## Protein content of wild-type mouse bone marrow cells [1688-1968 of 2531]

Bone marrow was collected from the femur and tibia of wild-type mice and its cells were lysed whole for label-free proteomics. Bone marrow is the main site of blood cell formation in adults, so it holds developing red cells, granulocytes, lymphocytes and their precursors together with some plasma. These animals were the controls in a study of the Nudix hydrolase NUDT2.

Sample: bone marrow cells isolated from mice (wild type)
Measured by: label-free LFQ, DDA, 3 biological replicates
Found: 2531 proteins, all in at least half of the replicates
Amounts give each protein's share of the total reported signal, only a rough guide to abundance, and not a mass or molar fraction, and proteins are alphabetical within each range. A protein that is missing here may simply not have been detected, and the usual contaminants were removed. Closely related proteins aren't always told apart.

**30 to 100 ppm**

Abcb7
Abcf2
Acot2/Acot1
Acp6
Acss1
Agps
Akap8
Akr1b10
Aldh3a2
Amdhd2
Ampd1
Ampd2
Ankrd13a
Ap3d1
Ap3m1
Apoa4
Apoh
Arhgap17
Arid3a
Armc10
Arpc1a
Asph
Asrgl1
Atp2b4
Atp8a1
Babam2
Bpnt1
C1qbp
Carm1
Cbl
Cbx1
Ccdc88b
Cdk6
Chdh
Cherp
Ckmt2
Clpp
Coa3
Cops6
Cpne2
Cpq
Cpt2
Crip1
Cstf3
Ctcf
Cul3
Cul4a
Cul5
Cyfip2
Dcaf8
Dctn1
Dcun1d1
Ddx42
Dgkz
Dhx58
Dnajb4
Dnajc11
Dnajc13
Dpysl3
Dync1li1
Eea1
Eef1e1
Eif2b1
Eif2b3
Eif2b4
Eif3d
Eif5b
Emc1
Ergic1
Evl
F5
FAM120A
Fam98b
Fbn1
Fdxr
Fkbp15
Frg1
Fryl
Fundc2
Fyb1
Gaa
Galns
Gatad2b
Gch1
Gdi1
Gmppa
Gmpr2
Gna13
Gnaq
Gnpda1
Gns
Gps1
Gsdmd
Gstm5
Gvin1
Hectd4
Herc4
Hexim1
Hgs
Hibch
Hnrnph2
Hsdl1
Hspg2
Huwe1
Ifi204
Igkc
Igtp
Ints7
Isoc2a
Itga6
Itgad
Jpt2
Kcnab2
Kdm1a
Kif15
Kif2a
Kif4
Lamtor2
Larp1
Lbp
Lcp2
Lnpk
Lpcat2
Lrch4
Lrp1
LRWD1
Man2a1
Manba
Map2k3
Marcksl1
Mark2
Mb
Msh2
Mta1
Mtap
Mvp
Myh10
Myom1
Naglu
Ncam1
Ncaph
Ndufa6
Ndufb10
Ndufb5
Ndufb9
Ndufs7
Nek9
Nemf
Nipsnap2
Nlrx1
Npc1
Nrf1
Nup107
Nup133
Nup160
Nup50
Nup54
Nup88
Nxf1
Opa1
Orc6
Oxsr1
P10404 MLV-related proviral Env polyprotein
Pacs1
Pbrm1
Pc
Pdlim7
Pepd
Pgam2
Phf5a
Phf6
Pigq
Plcb2
Plpbp
Plrg1
Pmpca
Pola1
Poldip3
Polr2b
Ppp1r12a
Ppp2r5d
Ppp6r1
Ppp6r3
Preb
Prim1
Prkaa1
Prkag1
Prpf6
Prrc2c
Psme3ip1
Pura
Purb
Pycr3
Pzp
Q91V76 Ester hydrolase C11orf54 homolog
Rab27b
Ranbp10
Rbks
Rbm26
Rcsd1
Rdh11
Rela
Rexo2
Rida
Rigi
Ripk3
Ripor2
Rnmt
Rock1
Rps6ka3
Rsad2
Rtn3
Safb
Scfd1
Seh1l
Selenof
Serpina1b
Sf3a2
Sf3b5
Sf3b6
Sfxn3
Sipa1
Sirpa
Sirt2
Slc25a1
Slc25a10
Slc25a24
Slfn14
Smap2
Smarcb1
Snap23
Snrpc
Specc1
Srp14
Srp68
Srpra
Srsf11
Srsf5
Srsf9
Ssbp1
Ssr3
Stim1
Stk10
Strn
Stt3b
Suox
Tap2
Tbc1d15
Tbcd
Tbce
Tbl2
Tfg
Thoc1
Thy1
Timm8a1/Timm8a2
Tm9sf2
Tmco1
Tmed3
Tmem214
Tmem30a/Tmem30b
Tmem33
Tra2b
Trip12
Trnt1
Trrap
Twf1
Txlna
U2surp
Uba7
Ubap2l
Usp9x
Vac14
Vamp3
Vamp7
Vsir
Wdfy4
Wdhd1
Wdr12
Wnk1
Xpo4
Xpo5